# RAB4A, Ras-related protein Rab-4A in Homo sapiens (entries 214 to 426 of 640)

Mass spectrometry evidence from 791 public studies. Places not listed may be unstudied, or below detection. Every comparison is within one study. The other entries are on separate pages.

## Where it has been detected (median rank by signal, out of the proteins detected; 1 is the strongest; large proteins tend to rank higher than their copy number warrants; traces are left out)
- 293T cells (Homo sapiens with Severe acute respiratory syndrome coronavirus 2) [rank 2900 of 7600 (1 study)]
- jejunal enterocytes [rank 2700 of 6200 (1 study)]
- left ventricle myocardium [rank 1800 of 2700 (2 studies, 1600 to 1900)]
- mature monocyte-derived dendritic cells [rank 2100 of 3800 (1 study)]
- iPSC-derived astrocytes (Homo sapiens with JC polyomavirus) [rank 2900 of 7600 (1 study)]
- NCI-H292 cells [rank 2600 of 6000 (1 study)]
- aortic valve [rank 2100 of 3800 (1 study)]
- cholangiocytes [rank 3000 of 7500 (1 study)]
- ML-2 cells [rank 2600 of 5800 (1 study)]
- femoral artery [rank 2100 of 3600 (1 study)]
- OCI-AML5 cells [rank 2600 of 5900 (1 study)]
- kidney cortex [rank 2700 of 6200 (1 study)]
- skin tumor [rank 2800 of 6500 (1 study)]
- synovial membrane [rank 2900 of 7000 (1 study)]
- cardiac endothelial cells [rank 3200 of 8400 (1 study)]
- SK-BR-3 cells [rank 2600 of 5600 (1 study)]
- monocyte-derived mature dendritic cells (Homo sapiens with Human alphaherpesvirus 2) [rank 2100 of 3900 (1 study)]
- 293T cells [rank 2500 of 5400 (2 studies, 2100 to 2900)]
- LS1034 cells [rank 3100 of 7900 (1 study)]
- jejunal mucosa [rank 2800 of 6400 (1 study)]
- liver sinusoidal endothelial cells [rank 2900 of 6800 (1 study)]
- K029A cells [rank 2800 of 6600 (1 study)]
- double-positive cells [rank 2600 of 5800 (1 study)]
- iPSC-derived podocytes [rank 2000 of 3400 (1 study)]
- mature monocyte-derived dendritic cells (Homo sapiens with human herpesvirus 2) [rank 2200 of 3800 (1 study)]
- enteroids [rank 2800 of 6300 (1 study)]
- KG-1 cells [rank 2700 of 6000 (1 study)]
- H460 cells [rank 2800 of 6500 (1 study)]
- colon mucosa [rank 2500 of 4900 (1 study)]
- teratoma [rank 2100 of 3400 (1 study)]
- LP-1 cells [rank 3200 of 8100 (1 study)]
- monocyte-derived macrophages [rank 2700 of 5800 (5 studies, 580 to 3700)]
- MFM223 and MDA-MB-231 cells [rank 2900 of 6900 (1 study)]
- anterior lens capsule [rank 2600 of 5500 (1 study)]
- DLD-1 cells [rank 3400 of 8900 (3 studies, 550 to 3400)]
- fibroblasts [rank 2700 of 5700 (4 studies, 2100 to 3500)]
- hippocampus [rank 2400 of 4800 (3 studies, 2300 to 2800)]
- A549 cells (Homo sapiens with Influenza A virus) [rank 3000 of 7100 (4 studies, 2300 to 4100)]
- pancreatic duct-like organoids [rank 2500 of 5200 (2 studies, 2400 to 2700)]
- cortical organoids [rank 2500 of 4900 (3 studies, 2100 to 2700)]
- EOL-1 cells [rank 2700 of 5900 (1 study)]
- HEK293A cells [rank 2400 of 4400 (1 study)]
- aortic endothelial cells [rank 3300 of 8600 (1 study)]
- K562 cells [rank 2800 of 6100 (19 studies, middle half 2500 to 3700)]
- adipocytes [rank 2200 of 3700 (2 studies, 2100 to 2300)]
- pluripotent stem cell-derived neurons [rank 2300 of 4100 (1 study)]
- HCT116 cells [rank 2800 of 6000 (18 studies, middle half 2400 to 3100)]
- left ventricle [rank 2500 of 5000 (5 studies, 1700 to 2900)]
- RPE1 cells [rank 2600 of 5100 (2 studies, 2300 to 2800)]
- CHLA-266 cells [rank 1900 of 2700 (1 study)]
- brain microvascular endothelial cells [rank 2500 of 4900 (5 studies, 2300 to 3400)]
- iPSC-derived endothelial cells [rank 2900 of 6700 (1 study)]
- N/TERT-1 keratinocytes [rank 3000 of 6900 (1 study)]
- liver [rank 2500 of 4900 (14 studies, middle half 2100 to 3100)]
- lung [rank 3400 of 8800 (3 studies, 370 to 3600)]
- colorectal tumor [rank 2800 of 6100 (3 studies, 2200 to 3800)]
- heart left ventricle [rank 3000 of 6800 (2 studies, 2600 to 3300)]
- colon organoids [rank 3100 of 7500 (1 study)]
- NB1 cells [rank 3300 of 8300 (2 studies, 3000 to 3600)]
- mammary xenograft tumor (Homo sapiens with Mus musculus) [rank 3300 of 8100 (1 study)]
- gingival fibroblasts (Homo sapiens with Human alphaherpesvirus 1) [rank 2600 of 5200 (1 study)]
- glioblastoma tumor [rank 2000 of 3100 (1 study)]
- Huh7 cells (Homo sapiens with MERS coronavirus) [rank 3000 of 6900 (1 study)]
- NT2-D1 cells [rank 2500 of 4800 (1 study)]
- MM6 cells [rank 2800 of 5900 (1 study)]
- neurons [rank 2800 of 5800 (1 study)]
- MDA-MB-415 cells [rank 2300 of 4000 (1 study)]
- brain endothelial cells [rank 3400 of 8500 (1 study)]
- medulloblastoma [rank 3200 of 7700 (2 studies, 2300 to 4100)]
- cultured cancer cells [rank 3300 of 8300 (1 study)]
- H9 embryonic stem cells [rank 2500 of 4600 (1 study)]
- keratinocytes [rank 2300 of 4000 (5 studies, 2000 to 2900)]
- hepatocytes [rank 2500 of 4500 (5 studies, 1300 to 2800)]
- bronchial epithelial cells [rank 2500 of 4600 (2 studies, 1800 to 3200)]
- MEG-01 cells [rank 3200 of 7300 (2 studies, 3100 to 3300)]
- Caco-2 cells [rank 2700 of 5200 (5 studies, 1800 to 4700)]
- hESC-derived organoids [rank 3100 of 7200 (1 study)]
- PLB-985 cells [rank 2900 of 5900 (1 study)]
- astrocytes (Homo sapiens with Human immunodeficiency virus 1 with Severe acute respiratory syndrome coronavirus 2) [rank 2800 of 5600 (1 study)]
- liver endothelial cells [rank 3400 of 8400 (1 study)]
- PC-3 cells [rank 3000 of 6400 (9 studies, middle half 2500 to 3200)]
- TT cells [rank 3400 of 8100 (1 study)]
- diffuse intrinsic pontine glioma cells [rank 2300 of 3800 (1 study)]
- Calu-3 cells [rank 3200 of 7400 (2 studies, 2900 to 3500)]
- thoracic aorta [rank 3100 of 6800 (1 study)]
- esophagus [rank 2900 of 5900 (2 studies, 2300 to 3500)]
- lung endothelial cells [rank 3500 of 8500 (1 study)]
- cardiac organoids [rank 2700 of 5000 (2 studies, 2200 to 3200)]
- temporal artery [rank 2400 of 4200 (1 study)]
- peripheral blood mononuclear cells [rank 3000 of 6300 (3 studies, 1900 to 3200)]
- HCCLM3 cells [rank 2900 of 5800 (1 study)]
- HMy2.C1R cells [rank 3300 of 7700 (1 study)]
- occipital artery [rank 2500 of 4200 (1 study)]
- SW480 cells [rank 3300 of 7400 (6 studies, 2400 to 4000)]
- ovarian clear cell carcinoma cells [rank 3000 of 6100 (1 study)]
- Mono-Mac-6 cells [rank 3000 of 6000 (1 study)]
- MelJuSo cells [rank 3100 of 6700 (1 study)]
- HBEC3-KT cells [rank 2600 of 4600 (1 study)]
- H441 cells [rank 3400 of 7600 (3 studies, 2100 to 3400)]
- ovarian carcinoma [rank 2600 of 4400 (1 study)]
- U937 cells [rank 3000 of 6100 (4 studies, 1600 to 5000)]
- monocyte-derived mature dendritic cells (Homo sapiens with Human alphaherpesvirus 1) [rank 2400 of 3900 (1 study)]
- MOLM-13 cells [rank 3000 of 5800 (3 studies, 1800 to 3600)]
- A549 cells (Homo sapiens with Simian adenovirus Y25 with Severe acute respiratory syndrome coronavirus 2) [rank 3100 of 6400 (1 study)]
- placental villi (Homo sapiens with Zika virus) [rank 2200 of 3200 (1 study)]
- HD-MB03 cells [rank 2500 of 4300 (2 studies, 2200 to 2900)]
- kidney endothelial cells [rank 3600 of 8500 (1 study)]
- NCI-H1568 cells [rank 3300 of 7200 (1 study)]
- SIG-M5 cells [rank 3000 of 5800 (1 study)]
- SK-MEL-2 cells [rank 3200 of 6600 (1 study)]
- DAOY cells [rank 3000 of 5900 (2 studies, 2100 to 3900)]
- iPSC-derived midbrain progenitor cells [rank 3200 of 6700 (1 study)]
- OCI-AML2 cells [rank 2800 of 5200 (2 studies, 2700 to 2900)]
- 3D bone model [rank 2300 of 3300 (1 study)]
- HepAD38 cells [rank 2600 of 4400 (1 study)]
- stem cell-derived cerebral organoids [rank 2900 of 5600 (1 study)]
- astrocytes (Homo sapiens with Severe acute respiratory syndrome coronavirus 2) [rank 2900 of 5600 (1 study)]
- Kasumi-1 cells [rank 2600 of 4500 (3 studies, 2400 to 3100)]
- primary hepatocytes [rank 2900 of 5400 (2 studies, 2800 to 3000)]
- fibroblasts (Homo sapiens with Human betaherpesvirus 5) [rank 3300 of 6900 (1 study)]
- MDA-MB-231 cells [rank 3100 of 6200 (13 studies, middle half 2400 to 3600)]
- induced pluripotent stem cells [rank 3500 of 7700 (14 studies, middle half 2800 to 4000)]
- HAP1 cells [rank 3400 of 7100 (9 studies, middle half 3100 to 3500)]
- left atrium [rank 2900 of 5300 (1 study)]
- Hep3B2.1-7 cells [rank 3200 of 6600 (1 study)]
- iPSC-derived cardiomyocyte differentiation culture [rank 2600 of 4400 (1 study)]
- MIA PaCa-2 cells [rank 3300 of 6800 (3 studies, 3200 to 4300)]
- HMEC-1 cells [rank 2300 of 3300 (1 study)]
- A549 cells (Homo sapiens with Influenza B virus) [rank 2900 of 5300 (1 study)]
- blood outgrowth endothelial cells [rank 3700 of 8300 (1 study)]
- liver spheroids [rank 3100 of 5900 (1 study)]
- pericytes [rank 3300 of 6500 (1 study)]
- SW620 cells [rank 3300 of 6800 (3 studies, 2600 to 4300)]
- MDA-MB-468 cells [rank 3200 of 6200 (4 studies, 2400 to 4100)]
- KM12 cells [rank 2600 of 4300 (1 study)]
- Tig120 fibroblasts [rank 2400 of 3500 (1 study)]
- QBI-293 cells [rank 3400 of 7000 (1 study)]
- CHME3 cells [rank 2500 of 3800 (1 study)]
- OCI-AML3 cells [rank 3200 of 6000 (1 study)]
- GP2d cells [rank 3200 of 6200 (1 study)]
- OKF6/TERT1 cells [rank 2600 of 4100 (1 study)]
- HUVEC [rank 3300 of 6500 (5 studies, 3000 to 4000)]
- NCI-H1975 cells [rank 3600 of 7900 (1 study)]
- MDA-MB-231-LM2 cells [rank 3100 of 5600 (1 study)]
- neuroblastoma cells [rank 2500 of 3800 (1 study)]
- hepatocyte spheroids [rank 2500 of 3700 (1 study)]
- OVCAR-8 cells [rank 3200 of 6000 (1 study)]
- HFF-1 cells (Homo sapiens with Human betaherpesvirus 5) [rank 2900 of 5100 (1 study)]
- intermediate monocytes [rank 2600 of 4100 (1 study)]
- embryoid bodies [rank 2800 of 4700 (1 study)]
- foreskin fibroblasts [rank 2800 of 4800 (1 study)]
- Calu-3 cells (Homo sapiens with Severe acute respiratory syndrome coronavirus 2) [rank 3600 of 7400 (3 studies, 2800 to 4200)]
- ME-1 cells [rank 3100 of 5800 (1 study)]
- HMC3 cells [rank 3700 of 8100 (2 studies, 3600 to 3800)]
- peripheral blood leukemia cells [rank 3100 of 5600 (3 studies, 2500 to 3900)]
- peripheral blood AML blasts [rank 3100 of 5500 (1 study)]
- colorectal cancer organoids [rank 3300 of 6200 (3 studies, 2000 to 4200)]
- ARPE-19 cells [rank 3400 of 6600 (2 studies, 3100 to 3700)]
- MCF-7 cells [rank 3300 of 6400 (17 studies, middle half 2300 to 4400)]
- kidney organoids [rank 2700 of 4200 (1 study)]
- AML cells [rank 3200 of 6000 (3 studies, 2600 to 3700)]
- DU145 cells [rank 3300 of 6200 (2 studies, 3100 to 3500)]
- HCT-15 cells [rank 3200 of 5900 (2 studies, 2400 to 4100)]
- choroid plexus organoids [rank 3300 of 6300 (1 study)]
- umbilical vein endothelial cells [rank 3200 of 5900 (3 studies, 3000 to 3600)]
- UT-7 cells [rank 3200 of 5900 (1 study)]
- Huh7 cells (Homo sapiens with SARS coronavirus) [rank 3400 of 6500 (1 study)]
- neural progenitor cells [rank 3600 of 7300 (3 studies, 2900 to 3700)]
- bone marrow mesenchymal stem cells [rank 3600 of 7100 (1 study)]
- SKOV3-IP1 cells [rank 3400 of 6300 (1 study)]
- bronchial epithelial cells (Homo sapiens with Severe acute respiratory syndrome-related coronavirus) [rank 3100 of 5400 (1 study)]
- Panc-1 cells [rank 3400 of 6600 (5 studies, 1800 to 4000)]
- craniopharyngioma [rank 3100 of 5300 (1 study)]
- carotid atherosclerotic plaque [rank 2800 of 4400 (1 study)]
- endothelial colony forming cells [rank 3900 of 8300 (1 study)]
- cancer cell lines [rank 3600 of 6900 (2 studies, 2500 to 4600)]
- right atrium [rank 3100 of 5200 (2 studies, 2900 to 3400)]
- bronchial epithelial cells (Homo sapiens with Severe acute respiratory syndrome coronavirus 2) [rank 3100 of 5400 (1 study)]
- cultured adipocytes [rank 3300 of 6000 (1 study)]
- bronchoalveolar lavage fluid [rank 2900 of 4600 (1 study)]
- RCC4 cells [rank 3400 of 6300 (1 study)]
- blastocyst [rank 3300 of 5800 (1 study)]
- KG-1a cells [rank 3300 of 6000 (1 study)]
- SKM-1 cells [rank 3300 of 6000 (1 study)]
- embryonic stem cells [rank 3900 of 8100 (4 studies, 2300 to 4700)]
- pericytes (Homo sapiens with Human immunodeficiency virus 1 with Severe acute respiratory syndrome coronavirus 2) [rank 3500 of 6500 (1 study)]
- nasal mucosa [rank 2700 of 4000 (1 study)]
- HPAC cells [rank 3400 of 6100 (1 study)]
- glioblastoma cells [rank 3700 of 7200 (3 studies, 350 to 4000)]
- osteoblasts [rank 3700 of 7100 (1 study)]
- SK-N-SH cells (Homo sapiens with Severe acute respiratory syndrome coronavirus 2) [rank 3000 of 4600 (1 study)]
- A375 cells [rank 3400 of 5900 (10 studies, middle half 3100 to 3500)]
- iPS cells [rank 3700 of 7100 (2 studies, 2900 to 4600)]
- OE33 cells [rank 3300 of 5500 (1 study)]
- SET-2 cells [rank 3400 of 5900 (1 study)]
- CD4+ T cells [rank 3900 of 7700 (1 study)]
- pancreatic cancer cells [rank 3700 of 7000 (2 studies, 3600 to 3800)]
- MM.1S cells [rank 3500 of 6400 (6 studies, 2000 to 4300)]
- A2780 cells [rank 3800 of 7300 (3 studies, 1400 to 4000)]
- HLE-B3 cells [rank 3000 of 4600 (1 study)]
- SNU-423 cells [rank 3600 of 6600 (1 study)]
- brain organoids (Homo sapiens with Oropouche virus) [rank 3200 of 5200 (1 study)]
- KM12C cells [rank 3700 of 6800 (1 study)]
- gastric cancer cell lines [rank 3900 of 7500 (1 study)]
- dermal microvascular endothelial cells [rank 3700 of 6700 (2 studies, 3600 to 3800)]
- valve interstitial cells [rank 3900 of 7600 (1 study)]
- SUM159PT cells [rank 3400 of 5600 (4 studies, 3000 to 3700)]
- mesenchymal stem cells [rank 3900 of 7500 (1 study)]
- PL-21 cells [rank 3400 of 5700 (1 study)]
- U1 cells (Homo sapiens with Human immunodeficiency virus 1) [rank 3700 of 6400 (1 study)]
- HaCaT cells [rank 4300 of 9000 (2 studies, 3800 to 4800)]
- coronary artery endothelial cells [rank 3200 of 4800 (1 study)]
- NALM-6 cells [rank 4100 of 8100 (1 study)]